**SYMPK – Symplekin scaffold protein, Sus scrofa [F1RM40]**

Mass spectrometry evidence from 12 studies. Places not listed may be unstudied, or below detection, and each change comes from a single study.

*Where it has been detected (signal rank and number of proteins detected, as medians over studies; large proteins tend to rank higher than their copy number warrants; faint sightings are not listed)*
- pancreatic ductal organoids | #2500 of 8300 (1 study)
- granulosa cells | #1900 of 3700 (2 studies, 1000 to 2700)
- cecum | #1900 of 3500 (1 study)
- distal colon | #1900 of 3200 (1 study)
- peripheral blood mononuclear cells | #1800 of 2800 (1 study)
- endometrium | #2500 of 5100 (1 study)
- proximal colon | #2100 of 3500 (1 study)
- pancreas | #3300 of 6500 (2 studies, 2600 to 4000)
- anterior pituitary cells | #3400 of 6400 (1 study)
- left atrium | #3400 of 5200 (1 study)
- right atrium | #3600 of 5200 (1 study)
- lung | #4000 of 6100 (1 study)

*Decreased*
- 6 months vs 0 months old, small-body Lijiang pigs, in longissimus dorsi muscle of small-body Lijiang pigs: 1.8× (n=3)